**YWHAE, Tyrosine 3-monooxygenase/tryptophan 5-monooxygenase activation protein epsilon in Chlorocebus sabaeus [A0A0D9RNM2]**

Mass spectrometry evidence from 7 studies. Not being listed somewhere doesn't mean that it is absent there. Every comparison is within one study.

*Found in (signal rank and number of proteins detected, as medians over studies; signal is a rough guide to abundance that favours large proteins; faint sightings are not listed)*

• COS-7 cells — no. 43 of 7900 (1 study)
• Vero E6 cells (Chlorocebus sabaeus with Severe acute respiratory syndrome coronavirus 2) — no. 120 of 2900 (6 studies, 86 to 810)
• Vero E6 cells — no. 590 of 5100 (2 studies, 150 to 1000)